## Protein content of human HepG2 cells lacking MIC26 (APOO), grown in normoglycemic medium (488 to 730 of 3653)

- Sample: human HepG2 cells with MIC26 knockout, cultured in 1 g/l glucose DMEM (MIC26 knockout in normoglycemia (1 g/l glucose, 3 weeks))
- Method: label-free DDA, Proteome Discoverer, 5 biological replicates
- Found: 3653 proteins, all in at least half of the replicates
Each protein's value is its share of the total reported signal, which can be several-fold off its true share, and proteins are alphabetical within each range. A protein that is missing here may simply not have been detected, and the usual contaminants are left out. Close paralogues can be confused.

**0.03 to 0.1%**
Symbol,Name
AKR1B1,Aldo-keto reductase family 1 member B1
DLST,"Dihydrolipoyllysine-residue succinyltransferase component of 2-oxoglutarate dehydrogenase complex, mitochondrial"
EIF4G1,Eukaryotic translation initiation factor 4 gamma 1
MAPRE1,Microtubule-associated protein RP/EB family member 1
NAP1L4,Nucleosome assembly protein 1-like 4
PACSIN2,Protein kinase C and casein kinase substrate in neurons protein 2
PCNP,PEST proteolytic signal-containing nuclear protein
RPS10,Small ribosomal subunit protein eS10
SDHA,"Succinate dehydrogenase [ubiquinone] flavoprotein subunit, mitochondrial"
TCOF1,Treacle protein
TMPO,"Lamina-associated polypeptide 2, isoform alpha"

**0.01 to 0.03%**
Gene,Description
ABCB1,ATP-dependent translocase ABCB1
ACOT1,Acyl-coenzyme A thioesterase 1
ACOX1,Peroxisomal acyl-coenzyme A oxidase 1
ACP1,Low molecular weight phosphotyrosine protein phosphatase
ACSL5,Long-chain-fatty-acid--CoA ligase 5
ACY1,Aminoacylase-1
ADSL,Adenylosuccinate lyase
AFG3L2,Mitochondrial inner membrane m-AAA protease component AFG3L2
AGXT,Alanine--glyoxylate aminotransferase
AIMP1,Aminoacyl tRNA synthase complex-interacting multifunctional protein 1
AKR1A1,Aldo-keto reductase family 1 member A1
AKR1C2,Aldo-keto reductase family 1 member C2
AKR1C3,Aldo-keto reductase family 1 member C3
APEX1,DNA repair nuclease/redox regulator APEX1
API5,Apoptosis inhibitor 5
APRT,Adenine phosphoribosyltransferase
ARCN1,Coatomer subunit delta
ARID3A,AT-rich interactive domain-containing protein 3A
ARPC4,Actin-related protein 2/3 complex subunit 4
ATP1B1,Sodium/potassium-transporting ATPase subunit beta-1
ATP5MG,"ATP synthase F(0) complex subunit g, mitochondrial"
ATP5PB,"ATP synthase peripheral stalk subunit b, mitochondrial"
ATP6V1A,V-type proton ATPase catalytic subunit A
BCAP31,B-cell receptor-associated protein 31
C1QBP,"Complement component 1 Q subcomponent-binding protein, mitochondrial"
CACYBP,Calcyclin-binding protein
CALD1,Caldesmon
CAND1,Cullin-associated NEDD8-dissociated protein 1
CAPZB,F-actin-capping protein subunit beta
CBR1,Carbonyl reductase [NADPH] 1
CBX3,Chromobox protein homolog 3
CCAR2,Cell cycle and apoptosis regulator protein 2
CDC5L,Cell division cycle 5-like protein
CHCHD3,MICOS complex subunit MIC19
CMPK1,UMP-CMP kinase
COASY,Bifunctional coenzyme A synthase
COMT,Catechol O-methyltransferase
COPB1,Coatomer subunit beta
COPB2,Coatomer subunit beta'
CPNE1,Copine-1
CPPED1,Serine/threonine-protein phosphatase CPPED1
CPSF6,Cleavage and polyadenylation specificity factor subunit 6
CSNK2A1,Casein kinase II subunit alpha
CSTB,Cystatin-B
CYB5B,Cytochrome b5 type B
CYC1,"Cytochrome c1, heme protein, mitochondrial"
DCXR,L-xylulose reductase
DDX21,Nucleolar RNA helicase 2
DDX42,ATP-dependent RNA helicase DDX42
DECR1,"2,4-dienoyl-CoA reductase [(3E)-enoyl-CoA-producing], mitochondrial"
DNAJB11,DnaJ homolog subfamily B member 11
DPP3,Dipeptidyl peptidase 3
ECI1,"Enoyl-CoA delta isomerase 1, mitochondrial"
EHHADH,Peroxisomal bifunctional enzyme
EIF2S1,Eukaryotic translation initiation factor 2 subunit 1
EIF3B,Eukaryotic translation initiation factor 3 subunit B
EIF3I,Eukaryotic translation initiation factor 3 subunit I
EIF3L,Eukaryotic translation initiation factor 3 subunit L
EIF4G2,Eukaryotic translation initiation factor 4 gamma 2
EIF4H,Eukaryotic translation initiation factor 4H
EPPK1,Epiplakin
ERH,Enhancer of rudimentary homolog
ERP44,Endoplasmic reticulum resident protein 44
ESD,S-formylglutathione hydrolase
ESYT1,Extended synaptotagmin-1
FAH,Fumarylacetoacetase
FAM136A,Protein FAM136A
FARSB,Phenylalanine--tRNA ligase beta subunit
FDPS,Farnesyl pyrophosphate synthase
FOXK2,Forkhead box protein K2
G3BP1,Ras GTPase-activating protein-binding protein 1
GALK1,Galactokinase
GALM,Galactose mutarotase
GART,Trifunctional purine biosynthetic protein adenosine-3
GATD3B,"Glutamine amidotransferase-like class 1 domain-containing protein 3B, mitochondrial"
GCLC,Glutamate--cysteine ligase catalytic subunit
GLO1,Lactoylglutathione lyase
GNL2,Nucleolar GTP-binding protein 2
GPD1,"Glycerol-3-phosphate dehydrogenase [NAD(+)], cytoplasmic"
GTF2I,General transcription factor II-I
H2AZ2,Histone H2A.V
HINT1,Adenosine 5'-monophosphoramidase HINT1
HMGN2,Non-histone chromosomal protein HMG-17
HNRNPA0,Heterogeneous nuclear ribonucleoprotein A0
HNRNPDL,Heterogeneous nuclear ribonucleoprotein D-like
HNRNPH3,Heterogeneous nuclear ribonucleoprotein H3
HPD,4-hydroxyphenylpyruvate dioxygenase
HSD17B10,3-hydroxyacyl-CoA dehydrogenase type-2
HSPB1,Heat shock protein beta-1
IARS2,"Isoleucine--tRNA ligase, mitochondrial"
IDH3A,"Isocitrate dehydrogenase [NAD] subunit alpha, mitochondrial"
IGF2BP2,Insulin-like growth factor 2 mRNA-binding protein 2
IGF2BP3,Insulin-like growth factor 2 mRNA-binding protein 3
IPO5,Importin-5
IQGAP1,Ras GTPase-activating-like protein IQGAP1
ITGB1,Integrin beta-1
LAD1,Ladinin-1
LGALS3,Galectin-3
LGALS3BP,Galectin-3-binding protein
LMO7,LIM domain only protein 7
MAN1A1,"Mannosyl-oligosaccharide 1,2-alpha-mannosidase IA"
MAOB,Amine oxidase [flavin-containing] B
MAP1LC3B,Microtubule-associated protein 1 light chain 3 beta
MAPK1,Mitogen-activated protein kinase 1
MARCKSL1,MARCKS-related protein
MMUT,"Methylmalonyl-CoA mutase, mitochondrial"
MOGS,Mannosyl-oligosaccharide glucosidase
MTCH2,Mitochondrial carrier homolog 2
MYDGF,Myeloid-derived growth factor
MYO1B,Unconventional myosin-Ib
NASP,Nuclear autoantigenic sperm protein
NNT,"NAD(P) transhydrogenase, mitochondrial"
NSF,Vesicle-fusing ATPase
NUTF2,Nuclear transport factor 2
OAT,"Ornithine aminotransferase, mitochondrial"
OLA1,Obg-like ATPase 1
P4HA1,Prolyl 4-hydroxylase subunit alpha-1
PCNA,Proliferating cell nuclear antigen
PDCD5,Programmed cell death protein 5
PDCD6IP,Programmed cell death 6-interacting protein
PDHA1,"Pyruvate dehydrogenase E1 component subunit alpha, somatic form, mitochondrial"
PDIA5,Protein disulfide-isomerase A5
PDLIM5,PDZ and LIM domain protein 5
PDXDC1,Pyridoxal-dependent decarboxylase domain-containing protein 1
PECR,Peroxisomal trans-2-enoyl-CoA reductase
PFKL,"ATP-dependent 6-phosphofructokinase, liver type"
PGAM5,"Serine/threonine-protein phosphatase PGAM5, mitochondrial"
PGM1,Phosphoglucomutase-1
PGM2,Phosphopentomutase
PGRMC1,Membrane-associated progesterone receptor component 1
PGRMC2,Membrane-associated progesterone receptor component 2
PMPCB,Mitochondrial-processing peptidase subunit beta
PNPO,Pyridoxine-5'-phosphate oxidase
POLR1C,DNA-directed RNA polymerases I and III subunit RPAC1
PPA1,Inorganic pyrophosphatase
PPIF,"Peptidyl-prolyl cis-trans isomerase F, mitochondrial"
PPP1CA,Serine/threonine-protein phosphatase PP1-alpha catalytic subunit
PPP2R1A,Serine/threonine-protein phosphatase 2A 65 kDa regulatory subunit A alpha isoform
PRPF8,Pre-mRNA-processing-splicing factor 8
PSMA2,Proteasome subunit alpha type-2
PSMA6,Proteasome subunit alpha type-6
PSMB4,Proteasome subunit beta type-4
PSMB6,Proteasome subunit beta type-6
PSMC3,26S proteasome regulatory subunit 6A
PSMC4,26S proteasome regulatory subunit 6B
PSMC6,26S proteasome regulatory subunit 10B
PSMD1,26S proteasome non-ATPase regulatory subunit 1
PSMD2,26S proteasome non-ATPase regulatory subunit 2
PSPH,Phosphoserine phosphatase
PTCD3,Small ribosomal subunit protein mS39
PVR,Poliovirus receptor
PYGL,"Glycogen phosphorylase, liver form"
RAB11B,Ras-related protein Rab-11B
RAB14,Ras-related protein Rab-14
RAB5C,Ras-related protein Rab-5C
RAC1,Ras-related C3 botulinum toxin substrate 1
RANBP2,E3 SUMO-protein ligase RanBP2
RANGAP1,Ran GTPase-activating protein 1
RAP1B,Ras-related protein Rap-1b
RARS1,"Arginine--tRNA ligase, cytoplasmic"
RBM39,RNA-binding protein 39
RCC1,Regulator of chromosome condensation
RPL11,Large ribosomal subunit protein uL5
RPL17,Large ribosomal subunit protein uL22
RPL22,Large ribosomal subunit protein eL22
RPL23,Large ribosomal subunit protein uL14
RPL26,Large ribosomal subunit protein uL24
RPL27,Large ribosomal subunit protein eL27
RPL31,Large ribosomal subunit protein eL31
RPN2,Dolichyl-diphosphooligosaccharide--protein glycosyltransferase subunit 2
RPS13,Small ribosomal subunit protein uS15
RPS15A,Small ribosomal subunit protein uS8
RPS17,Small ribosomal subunit protein eS17
RPS21,Small ribosomal subunit protein eS21
RPS23,Small ribosomal subunit protein uS12
RPS28,Small ribosomal subunit protein eS28
RPS5,Small ribosomal subunit protein uS7
RPS6,Small ribosomal subunit protein eS6
RTN4,Reticulon-4
RUVBL1,RuvB-like 1
RUVBL2,RuvB-like 2
SAFB,Scaffold attachment factor B1
SARS1,"Serine--tRNA ligase, cytoplasmic"
SARS2,"Serine--tRNA ligase, mitochondrial"
SEC23A,Protein transport protein Sec23A
SEPTIN9,Septin-9
SERPINB1,Leukocyte elastase inhibitor
SET,Protein SET
SF3A3,Splicing factor 3A subunit 3
SLC25A6,ADP/ATP translocase 3
SORD,Sorbitol dehydrogenase
SQSTM1,Sequestosome-1
SRP9,Signal recognition particle 9 kDa protein
SRPRB,Signal recognition particle receptor subunit beta
SRRT,Serrate RNA effector molecule homolog
SRSF6,Serine/arginine-rich splicing factor 6
SRSF9,Serine/arginine-rich splicing factor 9
SSBP1,"Single-stranded DNA-binding protein, mitochondrial"
SSRP1,FACT complex subunit SSRP1
STAU1,Double-stranded RNA-binding protein Staufen homolog 1
SUCLG1,"Succinate--CoA ligase [ADP/GDP-forming] subunit alpha, mitochondrial"
SUGT1,Protein SGT1 homolog
SULT1A4,Sulfotransferase 1A4
SUMO2,Small ubiquitin-related modifier 2
SUPT16H,FACT complex subunit SPT16
SYNCRIP,Heterogeneous nuclear ribonucleoprotein Q
TCEA1,Transcription elongation factor A protein 1
TFRC,Transferrin receptor protein 1
TGOLN2,Trans-Golgi network integral membrane protein 2
TIMM44,Mitochondrial import inner membrane translocase subunit TIM44
TJP1,Tight junction protein 1
TJP2,Tight junction protein 2
TMED9,Transmembrane emp24 domain-containing protein 9
TOMM70,Mitochondrial import receptor subunit TOM70
TPD52L2,Tumor protein D54
TTLL12,Tubulin--tyrosine ligase-like protein 12
TXNDC12,Thioredoxin domain-containing protein 12
TXNDC17,Thioredoxin domain-containing protein 17
TXNRD1,"Thioredoxin reductase 1, cytoplasmic"
U2SURP,U2 snRNP-associated SURP motif-containing protein
UBE2N,Ubiquitin-conjugating enzyme E2 N
UPF2,Regulator of nonsense transcripts 2
USO1,General vesicular transport factor p115
USP7,Ubiquitin carboxyl-terminal hydrolase 7
VAPA,Vesicle-associated membrane protein-associated protein A
VARS1,Valine--tRNA ligase
VASP,Vasodilator-stimulated phosphoprotein
VPS35,Vacuolar protein sorting-associated protein 35
WTAP,Pre-mRNA-splicing regulator WTAP
XRN2,5'-3' exoribonuclease 2
YWHAH,14-3-3 protein eta
YWHAQ,14-3-3 protein theta